== TG 20:1_18:2_22:5 ==

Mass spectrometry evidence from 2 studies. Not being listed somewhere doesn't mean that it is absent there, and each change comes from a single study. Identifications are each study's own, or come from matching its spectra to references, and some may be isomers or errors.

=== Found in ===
• adrenal gland (Mus musculus) — 1 study
• eye (Mus musculus) — 1 study
• skeletal muscle (Mus musculus) — 1 study
• testis (Mus musculus) — 1 study
• liver (Mus musculus) — 1 study